**Bacteroides thetaiotaomicron SusC homolog (BT_3240)**

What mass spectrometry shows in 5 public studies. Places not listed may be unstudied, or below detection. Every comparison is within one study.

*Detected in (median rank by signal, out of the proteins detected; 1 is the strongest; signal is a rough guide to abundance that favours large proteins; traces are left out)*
  cultured cells	#1100 of 2000 (3 studies, 280 to 1300)

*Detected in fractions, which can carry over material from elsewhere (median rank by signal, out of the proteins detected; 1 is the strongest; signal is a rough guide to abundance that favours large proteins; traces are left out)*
  cultured cells, outer membrane vesicles	#120 of 760 (1 study)
  cultured cells, membranes	#350 of 3200 (1 study)

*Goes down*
  Bacteroides thetaiotaomicron grown anaerobically in mGAM medium | co-culture with Agathobacter rectalis vs mono-culture | 1.6-fold (n=4)
  outer membrane vesicles from cultures of Bacteroides thetaiotaomicron VPI-5482 | glucose-6-phosphate dehydrogenase (BT1221) deletion vs wild type | 1.8-fold (n=5)
  whole cells of Bacteroides thetaiotaomicron VPI-5482 | BT1221 (G6PDH) deletion vs wild type | 43-fold (n=6)
  whole cells of Bacteroides thetaiotaomicron VPI-5482 | ppGpp0 in rokA deletion vs rokA deletion alone | 2.4-fold (n=5)
  whole cells of Bacteroides thetaiotaomicron VPI-5482 | rokA deletion in ppGpp0 background vs ppGpp0 alone | 1.7-fold (n=6)